# Proteome of salivary glands from uninfected female Anopheles gambiae mosquitoes (1 to 288 of 2600)

Salivary glands were dissected from adult female Anopheles gambiae mosquitoes 21 days after a blood meal on uninfected mice, with 25 pairs of glands pooled per sample. These glands serve as uninfected controls for glands invaded by malaria sporozoites. Mosquito salivary glands make and store the saliva injected during biting, which contains anticoagulant, antiplatelet and vasodilatory proteins.

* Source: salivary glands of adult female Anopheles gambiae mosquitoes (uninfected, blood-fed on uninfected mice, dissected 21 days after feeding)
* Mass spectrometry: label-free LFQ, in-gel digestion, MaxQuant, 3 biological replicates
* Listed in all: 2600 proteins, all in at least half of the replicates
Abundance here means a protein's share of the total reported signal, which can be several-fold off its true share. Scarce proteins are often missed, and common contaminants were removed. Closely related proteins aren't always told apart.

AgaP_AGAP011026 (Apyrase): 9.4%; AGAP000607 (salivary gland protein 1-like 3): 7.5%; AGAP006421 (antigen 5 related protein 1): 6.5%; D7r4 (Short form salivary protein D7R4): 5.1%; AGAP008284 (D7 short form salivary protein): 4.5%; SG1f (Saglin): 3.5%; AGAP000609 (salivary gland protein 1-like 5): 3.4%; D7r2 (Short form salivary protein D7R2): 3.1%; AGAP008215 (salivary gland protein 7-like): 3%; AgaP_AGAP000150 (Salivary protein gSG6): 3%; AGAP000548 (salivary gland protein 1-like 2): 2.7%; AGAP013724 (salivary gland protein 7-like 3): 2.5%; D7L2 (Long form salivary protein D7L2): 2.2%; AGAP000611 (salivary gland protein 1-like 4): 1.5%; AGAP000612 (salivary gland protein 1): 1.5%.
MAL1 (Salivary alpha-glucosidase): 1.1%; AGAP009917: 1.1%; D7L1 (Long form salivary protein D7L1): 1%; AGAP009918: 1%; AGAP008216 (salivary gland protein 7): 0.86%; AGAP007347 (Lysozyme c-1): 0.74%; Act5C (Actin-5C): 0.71%; AGAP002014 (leucyl-tRNA synthetase): 0.69%; AGAP011286 (optic atrophy protein 1): 0.66%; AGAP011971 (Ser/Thr protein phosphatase/nucleotidase): 0.64%; AGAP011827 (acetyl-CoA acyltransferase): 0.56%; AGAP012885 (Histone H4): 0.53%; AGAP009974 (Anopheline antiplatelet protein): 0.51%; AgaP_AGAP001374 (Salivary protein TRIO): 0.46%; AGAP007406 (Elongation factor 1-alpha): 0.37%.
AGAP029195 (Heme peroxidase 12): 0.36%; AGAP002518 (delta-1-pyrroline-5-carboxylate synthetase): 0.35%; AGAP010929 (tubulin beta-chain): 0.34%; AGAP012081 (F-type H+-transporting ATPase subunit beta): 0.33%; AGAP010591 (40S ribosomal protein S20): 0.32%; D7r3 (Short form salivary protein D7R3): 0.31%; AGAP007480 (cytochrome P450): 0.31%; AGAP009623 (glyceraldehyde 3-phosphate dehydrogenase): 0.29%; AGAP004334 (salivary gland protein 5): 0.28%; AGAP012199 (Histone H2B): 0.27%; AGAP008727 (cytochrome c oxidase subunit 4, mitochondrial precursor): 0.24%; AGAP005134 (F-type H+-transporting ATPase subunit alpha): 0.23%; RpS26 (Small ribosomal subunit protein eS26): 0.23%; COII (Cytochrome c oxidase subunit 2): 0.23%; AGAP012056 (cofilin): 0.22%.
AGAP011896 (60S ribosomal protein L31): 0.21%; AGAP001219 (tubulin alpha-4A chain): 0.21%; AGAP000616 (26S proteasome regulatory subunit T5): 0.2%; AGAP005427 (60S ribosomal protein L28): 0.2%; AGAP005822 (unspecified product): 0.18%; AGAP005046 (60S ribosomal protein L22): 0.18%; AGAP011424 (40S ribosomal protein S16): 0.18%; AGAP007939 (starch phosphorylase): 0.18%; AGAP007852 (aconitate hydratase 1 / homoaconitase): 0.17%; Vha68-2 (V-type proton ATPase catalytic subunit A): 0.17%; AGAP012895 (Histone H2A): 0.16%; AGAP006782 (ADP,ATP carrier protein 1): 0.16%; RpS13 (Small ribosomal subunit protein uS15): 0.16%; AGAP005061 (40S ribosomal protein S9): 0.16%; RpS7 (Small ribosomal subunit protein eS7): 0.15%.
AGAP011173 (60S ribosomal protein L11): 0.15%; AGAP011687 (60S ribosomal protein L27): 0.15%; AGAP011652 (AAA family ATPase, CDC48 subfamily protein): 0.15%; AGAP000462 (peptidyl-prolyl isomerase F (cyclophilin D)): 0.15%; AGAP009324 (60S ribosomal protein L34): 0.14%; RpS11 (Small ribosomal subunit protein uS17): 0.14%; AGAP012284 (60S ribosomal protein L18a): 0.13%; AGAP010216 (60S ribosomal protein L25): 0.13%; AGAP012407 (protein disulfide-isomerase A1): 0.13%; AGAP004192 (heat shock 70kDa protein 5): 0.12%; AGAP002122 (60S ribosomal protein L32): 0.12%; AGAP007523 (myosin heavy chain): 0.12%; AGAP003279 (superkiller protein 3): 0.12%; AGAP001903 (NAD-dependent malate dehydrogenase): 0.12%; AGAP000541 (40S ribosomal protein S15a): 0.12%.
AGAP004349 (unspecified product): 0.12%; AGAP007157 (40S ribosomal protein S27): 0.12%; AGAP000739 (40S ribosomal protein S10): 0.12%; AGAP012138 (60S ribosomal protein L21): 0.12%; AGAP007784 (unspecified product): 0.11%; AGAP012990 (40S ribosomal protein S23): 0.11%; AGAP001424 (heat shock protein 90kDa beta): 0.11%; AGAP001151 (14-3-3 protein epsilon): 0.11%; AGAP002306 (60S ribosomal protein L4): 0.11%; AGAP004462 (40S ribosomal protein S25): 0.11%; AGAP002468 (60S ribosomal protein L26): 0.1%; AGAP006371 (amyrel): 0.1%; AGAP028693 (40S ribosomal protein S18): 0.1%; AGAP008916 (60S ribosomal protein L7): 0.1%; AGAP002076 (heat shock 70kDa protein 1/8): 0.1%.
RpL18 (Large ribosomal subunit protein eL18): 0.1%; AGAP005327 (ribonuclease UK114): 0.098%; Hsp83 (Heat shock protein 83): 0.097%; AGAP000562 (unspecified product): 0.097%; RpS17 (Small ribosomal subunit protein eS17): 0.096%; AGAP013742 (40S ribosomal protein S27a): 0.093%; AGAP009502 (unspecified product): 0.093%; AGAP002395 (60S ribosomal protein L10-2): 0.093%; AGAP002919 (40S ribosomal protein S6): 0.092%; AGAP009441 (elongation factor 2): 0.092%; AGAP011706 (60S ribosomal protein L27a): 0.091%; AGAP002884 (V-type H+-transporting ATPase subunit B): 0.09%; RpL17 (Large ribosomal subunit protein uL22): 0.09%; AGAP010510 (Tubulin beta chain): 0.089%; AGAP001805 (60S ribosomal protein L13): 0.089%.
AGAP000433 (Ras-related protein Rab-39B): 0.088%; AGAP001065 (glycine hydroxymethyltransferase): 0.087%; AGAP009031 (60S ribosomal protein L5): 0.087%; AGAP004890 (ribose-phosphate pyrophosphokinase): 0.087%; AGAP010173 (guanine nucleotide-binding protein subunit beta-like protein): 0.085%; AGAP011777 (Small ribosomal subunit protein uS2): 0.085%; AGAP012014 (ADP-ribosylation factor 1): 0.084%; AGAP004596 (pyruvate kinase): 0.084%; AGAP002754 (60S ribosomal protein L35a): 0.084%; AGAP003816 (60S ribosomal protein L30): 0.083%; AGAP005991 (60S ribosomal protein L14): 0.083%; AGAP006102 (unspecified product): 0.082%; AGAP003168 (Isocitrate dehydrogenase): 0.081%; AGAP003768 (40S ribosomal protein S2): 0.079%; AGAP010347 (copper-zinc superoxide dismutase 3): 0.079%.
AGAP006821 (acetyl-CoA acyltransferase 2): 0.079%; AGAP008268 (Maternal tudor protein): 0.078%; AGAP009861 (Profilin protein): 0.077%; AGAP005131 (40S ribosomal protein S24): 0.075%; AGAP009508 (60S ribosomal protein L9): 0.075%; AGAP004653 (electron transfer flavoprotein subunit beta, mitochondrial): 0.074%; AGAP001910 (40S ribosomal protein S3): 0.073%; AGAP004146 (Ras-related protein Rab-1A): 0.073%; AGAP007642 (ATP-dependent 6-phosphofructokinase): 0.072%; AGAP029488 (unspecified product): 0.07%; AGAP007827 (Enolase): 0.069%; AGAP005227 (unspecified product): 0.069%; RpL8 (Large ribosomal subunit protein uL2): 0.069%; AGAP004396 (acetyl-CoA hydrolase/transferase (Precursor)): 0.069%; AGAP005781 (glycine C-acetyltransferase): 0.068%.
AGAP002437 (40S ribosomal protein S8): 0.068%; AGAP011629 (dihydrolipoamide dehydrogenase): 0.067%; AGAP009833 (voltage-dependent anion-selective channel protein 2): 0.067%; AGAP006871 (40S ribosomal protein S4): 0.067%; AGAP002878 (Cystatin-like protein): 0.066%; AGAP011948 (threonine 3-dehydrogenase): 0.064%; AGAP009510 (malate dehydrogenase): 0.063%; AGAP010428 (1,4-alpha-glucan branching enzyme): 0.063%; D7r5 (Short form salivary protein D7R5): 0.063%; AGAP011833 (enoyl-CoA hydratase): 0.063%; AGAP002858 (Sodium/potassium-transporting ATPase subunit alpha): 0.063%; RpS3A (Small ribosomal subunit protein eS1): 0.062%; AGAP008988 (Glutamine synthetase): 0.062%; AGAP001911 (60S ribosomal protein L6): 0.061%; RpL7A (Large ribosomal subunit protein eL8): 0.06%.
AGAP004395 (nucleophosmin 3): 0.059%; AGAP007966 (F-type H+-transporting ATPase subunit gamma): 0.059%; AGAP001312 (succinyl-CoA synthetase alpha subunit): 0.059%; AGAP009865 (NADH dehydrogenase (ubiquinone) 1 beta subcomplex 9): 0.058%; AGAP012048 (Citrate synthase): 0.058%; AGAP004743 (Transmembrane emp24 domain-containing protein): 0.057%; AGAP003592 (60S ribosomal protein LP0): 0.057%; RpL15 (Large ribosomal subunit protein eL15): 0.056%; AGAP013400 (unspecified product): 0.056%; AGAP001617 (Ras-related protein Rab-7A): 0.056%; AGAP012515 (F-type H+-transporting ATPase subunit f): 0.055%; AGAP008724 (mitochondrial cytochrome c oxidase subunit 5B isoform 1): 0.054%; AGAP006962 (multiple inositol polyphosphate phosphatase): 0.054%; AGAP010933 (40S ribosomal protein S19): 0.054%; AGAP011284 (Eukaryotic translation initiation factor 5A): 0.054%.
AGAP006037 (60S ribosomal protein L24): 0.053%; AGAP006099 (ubiquinol-cytochrome c reductase core subunit 2): 0.053%; AGAP005558 (peptidase (mitochondrial processing) beta): 0.053%; AGAP003238 (N-myc downstream regulated): 0.052%; AGAP009863 (eukaryotic translation initiation factor 4A, isoform 2): 0.052%; AGAP000792 (Adenosylhomocysteinase): 0.052%; AGAP006686 (spectrin alpha): 0.052%; AGAP011054 (thioredoxin peroxidase 2): 0.051%; AGAP002503 (4-coumarate:CoA ligase): 0.051%; AGAP004422 (60S ribosomal protein L19): 0.049%; AGAP005662 (acyl-CoA dehydrogenase): 0.049%; AGAP003277 (cathepsin D): 0.048%; AGAP003556 (60S ribosomal protein L3): 0.048%; AGAP003321 (glycine dehydrogenase): 0.048%; AGAP008782 (23.4 kDa salivary protein): 0.048%.
AGAP001064 (Transmembrane emp24 domain-containing protein 10 precursor): 0.048%; AGAP005160 (Ras homolog gene family, member A): 0.047%; AGAP005467 (vigilin): 0.046%; AGAP000943 (chloride intracellular channel): 0.046%; AGAP009602 (NADH dehydrogenase (ubiquinone) 1 beta subcomplex 6): 0.046%; AGAP000901 (alanine transaminase): 0.046%; AGAP011161 (transketolase): 0.045%; AGAP000165 (glutathione transferase microsomal 1): 0.044%; AGAP000170 (NADH dehydrogenase (ubiquinone) Fe-S protein 7): 0.043%; AGAP009652 (NADH dehydrogenase (ubiquinone) 1 alpha subcomplex 13): 0.043%; AGAP009783 (short/branched chain acyl-CoA dehydrogenase): 0.043%; AGAP002921 (60S ribosomal protein L36): 0.043%; AGAP009193 (glutathione S-transferase epsilon class 4): 0.042%; AGAP002728 (Isocitrate dehydrogenase): 0.042%; AGAP007593 (glycerol-3-phosphate dehydrogenase (NAD+)): 0.042%.
AGAP004904 (Catalase): 0.041%; AGAP010421 (pyruvate dehydrogenase E1 component subunit beta): 0.041%; AGAP028164 (unspecified product): 0.04%; AGAP003656 (Terribly reduced optic lobes, isoform B): 0.04%; AGAP009642 (prohibitin 2): 0.04%; AGAP002499 (Probable methylmalonate-semialdehyde/malonate-semialdehyde dehydrogenase [acylating], mitochondrial): 0.04%; AGAP007088 (peptidyl-prolyl cis-trans isomerase B (cyclophilin B)): 0.039%; AGAP000396 (thioredoxin peroxidase 1): 0.038%; AGAP010895 (spectrin beta): 0.038%; AGAP010596 (Alkaline phosphatase): 0.038%; AGAP010961 (cytochrome P450): 0.038%; AGAP011298 (60S ribosomal protein L10a): 0.037%; AGAP000883 (elongation factor 1-gamma): 0.037%; AGAP007297 (NADH dehydrogenase (ubiquinone) 1 beta subcomplex 5): 0.037%; AGAP001874 (Ras-related protein Rap-1A): 0.037%.
AGAP010024 (unspecified product): 0.036%; AGAP007643 (Tyrosine 3-monooxygenase/tryptophan 5-monooxygenase activation protein, beta polypeptide 2): 0.036%; AGAP010876 (molecular chaperone DnaK): 0.035%; AGAP007393 (protein disulfide isomerase family A, member 3): 0.035%; AGAP002874 (unspecified product): 0.035%; AGAP013544 (L-gulonate 3-dehydrogenase): 0.035%; AGAP003987 (complement component 1 Q subcomponent-binding protein, mitochondrial): 0.034%; AGAP012168 (Rho GDP-dissociation inhibitor): 0.034%; AGAP004786 (Pyruvate dehydrogenase E1 component subunit alpha): 0.034%; AGAP004212 (calreticulin): 0.034%; AGAP011828 (Cathepsin L): 0.034%; AGAP011092 (polyadenylate-binding protein): 0.033%; AGAP008329 (40S ribosomal protein S5): 0.033%; AGAP001407 (26S proteasome regulatory subunit T4): 0.033%; AGAP006936 (mitochondrial cytochrome c1 heme protein): 0.032%.
AGAP009685 (aspartate aminotransferase, mitochondrial): 0.032%; AGAP009473 (salivary secreted mucin 3): 0.032%; AGAP029194 (unspecified product): 0.032%; AGAP009176 (fatty acid synthase, animal type): 0.032%; AGAP001420 (2,3-bisphosphoglycerate-dependent phosphoglycerate mutase): 0.032%; AGAP013333 (Phosphate carrier, mitochondrial): 0.031%; AGAP007082 (NADH dehydrogenase (ubiquinone) Fe-S protein 4): 0.031%; AGAP006360 (glutamate synthase (NADPH/NADH)): 0.031%; AGAP010130 (3,2-trans-enoyl-CoA isomerase mitochondrial): 0.031%; AGAP010156 (ATP citrate lyase): 0.031%; AGAP004002 (60 kDa heat shock protein, mitochondrial precursor): 0.031%; AGAP012261 (UDP-glucose 4-epimerase): 0.031%; AGAP008141 (argininosuccinate lyase): 0.031%; AGAP009486 (V-type H+-transporting ATPase 54 kD subunit): 0.031%; AGAP011800 (Transaldolase): 0.03%.
AGAP004366 (1-pyrroline-5-carboxylate dehydrogenase): 0.03%; AGAP012053 (alpha,alpha-trehalase): 0.029%; AGAP010257 (60S ribosomal protein L13a): 0.029%; AGAP007574 (NADH dehydrogenase (ubiquinone) 1 beta subcomplex 7): 0.029%; AGAP001589 (Methylthioribose-1-phosphate isomerase): 0.029%; AGAP004940 (unspecified product): 0.029%; AGAP007208 (NADH dehydrogenase (ubiquinone) 1 alpha subcomplex 11): 0.029%; AGAP001200 (glycogen debranching enzyme): 0.029%; AGAP005845 (V-type H+-transporting ATPase subunit C): 0.029%; AGAP009210 (unspecified product): 0.029%; AGAP005009 (Pyrroline-5-carboxylate reductase): 0.028%; AGAP029596 (Calcium-transporting ATPase): 0.028%; AGAP009595 (sodium/potassium-transporting ATPase subunit beta): 0.028%; AGAP007975 (pyruvate dehydrogenase E2 component (dihydrolipoamide acetyltransferase)): 0.028%; AGAP004533 (cathepsin B): 0.028%.
AGAP007841 (F-type H+-transporting ATPase subunit delta): 0.028%; AGAP005630 (transitional endoplasmic reticulum ATPase): 0.028%; AGAP004744 (succinyl-CoA ligase beta subunit): 0.028%; AGAP002931 (ADP-ribosylation factor 2): 0.028%; AGAP011354 (methylglutaconyl-CoA hydratase): 0.028%; AGAP011824 (thioredoxin peroxidase 4): 0.028%; AGAP001653 (NADH dehydrogenase (ubiquinone) Fe-S protein 1): 0.028%; AGAP001267 (Adaptor-related protein complex 2, beta 1 subunit): 0.028%; AGAP000720 (neuronal cell adhesion molecule): 0.027%; AGAP001928 (nucleosome assembly protein 1-like 1): 0.027%; AGAP006766 (nascent polypeptide-associated complex subunit alpha): 0.027%; eIF3-S8 (Eukaryotic translation initiation factor 3 subunit C): 0.027%; AGAP006478 (Synaptic vesicle membrane protein VAT-1 homolog-like): 0.027%; AGAP011337 (unspecified product): 0.027%; AGAP008802 (Phosphoglycerate kinase): 0.027%.
AGAP003200 (NipSnap homolog 2): 0.027%; AGAP001884 (fumarate hydratase, class II): 0.027%; eIF3-S10 (Eukaryotic translation initiation factor 3 subunit A): 0.026%; AGAP005170 (unspecified product): 0.026%; AGAP005393 (Ras-related protein Rab-2A): 0.026%; AGAP004519 (sideroflexin 1,2,3): 0.025%; AGAP011938 (lamin): 0.025%; AGAP000721 (V-type H+-transporting ATPase subunit AC39): 0.025%; AGAP012103 (Insulin-like growth factor 2 mRNA-binding protein 2): 0.025%; AGAP012185 (erythrocyte membrane protein band 4.1): 0.025%; AGAP001827 (hypoxia up-regulated 1): 0.025%; AGAP011244 (rRNA 2-O-methyltransferase fibrillarin): 0.025%; AGAP005672 (staphylococcal nuclease domain-containing protein 1): 0.025%; AGAP004852 (Adducin): 0.025%; AGAP007786 (isocitrate dehydrogenase (NAD+)): 0.025%.
AGAP010052 (carbonic anhydrase): 0.024%; AGAP010175 (adenylyl cyclase-associated protein 1): 0.024%; AGAP008227 (trehalose 6-phosphate synthase/phosphatase): 0.024%.

The most abundant proteins are classical saliva components: apyrase, antigen 5-related protein 1, the short and long D7 proteins, members of the SG1 family including saglin, gSG6 and salivary alpha-glucosidase. These are secreted factors that counter host haemostasis and help with sugar feeding. Below them sit ordinary cellular proteins such as actin, elongation factor 1-alpha, ATP synthase subunits, histones and ribosomal proteins.